Title: Peptidase C39 family protein (PP_2447), Pseudomonas putida

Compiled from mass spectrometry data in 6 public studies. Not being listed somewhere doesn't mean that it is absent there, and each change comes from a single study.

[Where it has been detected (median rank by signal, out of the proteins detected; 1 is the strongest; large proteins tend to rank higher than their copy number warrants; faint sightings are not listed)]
cultured cells: rank 1600 of 2600 (3 studies, 860 to 2100)

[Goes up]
Pseudomonas putida KT2440 strain HGL0640 cultured in M9 glucose medium; isoprenol vs no isoprenol: 4.4× (n=3)
Pseudomonas putida KT2440 cells in early exponential growth; 30 mM NaF vs no NaF in PP_3125 deletion: 3.1× (n=3)
Pseudomonas putida KT2440 cells in early exponential growth; 0.2 mM NaF vs no NaF in crcB deletion: 1.9× (n=3)

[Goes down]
Pseudomonas putida KT2440 engineered strain 2595; 24 h vs 8 h in deepwell plates: quantified only in deepwell 8 h (n=3)